**PA14_69340 – Probable ATP-binding protein YheS in Pseudomonas aeruginosa**

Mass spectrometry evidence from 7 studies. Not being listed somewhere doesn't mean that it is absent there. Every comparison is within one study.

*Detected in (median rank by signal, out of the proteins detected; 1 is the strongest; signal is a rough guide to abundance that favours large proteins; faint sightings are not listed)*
- cultured cells — #1000 of 2600 (6 studies, 720 to 1500)

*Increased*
- nutrient-replete growth vs 48 h nitrogen starvation [Pseudomonas aeruginosa UCBPP-PA14 cells in MOPS minimal medium]: 2.4× (n=4)
- 3 h vs 1 h of growth [Pseudomonas aeruginosa PA14 liquid cultures]: 1.5× (n=4)